Title: hemA Glutamyl-tRNA reductase in Pseudomonas putida

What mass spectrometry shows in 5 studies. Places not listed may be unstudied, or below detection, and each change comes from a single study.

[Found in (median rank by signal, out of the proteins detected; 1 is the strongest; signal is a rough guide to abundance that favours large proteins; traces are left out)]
* cultured cells [#1500 of 2600 (3 studies, 1300 to 2000)]

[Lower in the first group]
* L-malate added to D-alanine vs D-alanine alone — engineered Pseudomonas putida KT2440 strain grown in M9 minimal medium — 4.1x (n=3)
* 0.5 g/L isoprenol vs glucose — Pseudomonas putida KT2440 wild-type cells carrying plasmid pTE518 — 6x (n=2)

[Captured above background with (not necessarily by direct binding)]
* PQQ2 probe vs native PQQ — Pseudomonas putida KT2440 cells labeled in situ and enriched on streptavidin — 2.7x (n=4)
* PQQ4 probe vs native PQQ — Pseudomonas putida KT2440 cells labeled in situ and enriched on streptavidin — 2x (n=4)